**Methanococcus maripaludis rps19 (Small ribosomal subunit protein uS19) [Q6LX07]**

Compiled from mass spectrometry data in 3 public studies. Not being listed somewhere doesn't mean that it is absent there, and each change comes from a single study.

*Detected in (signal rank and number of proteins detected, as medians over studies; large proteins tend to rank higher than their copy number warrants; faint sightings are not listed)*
  cultured cells (Methanococcus maripaludis with Desulfovibrio vulgaris): #170 of 3000 (1 study)
  cultured cells: #130 of 730 (3 studies, 42 to 150)

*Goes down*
  HR2 coculture sample 1000 vs ancestral coculture — syntrophic coculture of Methanococcus maripaludis and Desulfovibrio vulgaris — 1.8× (n=5)